**CL 18:2_18:2_18:2_18:3**

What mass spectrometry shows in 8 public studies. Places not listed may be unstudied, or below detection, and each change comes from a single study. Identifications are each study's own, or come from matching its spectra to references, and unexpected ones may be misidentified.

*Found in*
liver (Mus musculus)  4 studies
kidney (Mus musculus)  2 studies
whole body (Haemonchus contortus)  1 study
brown adipose tissue (Mus musculus)  1 study
skeletal muscle (Mus musculus)  1 study
heart (Mus musculus)  1 study
liver tumor (Mus musculus)  1 study

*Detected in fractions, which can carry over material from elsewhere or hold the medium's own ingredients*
heart, mitochondria (Mus musculus)  1 study
skeletal muscle, mitochondria (Mus musculus)  1 study

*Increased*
Fads2 knockout vs wild type, in brown adipose tissue of 8-10 week old male C57BL/6J mice: 2-fold (n=3)

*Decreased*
R92W-TnT mutant vs control, in hearts of mice: 2.1-fold (n=8)
SART1 knockout liver tumors vs wild type liver, at 18 months, in liver tumors of male Alb-Cre mice aged 18 months vs livers of male Alb-Cre mice aged 18 months: 2.5-fold (n=3)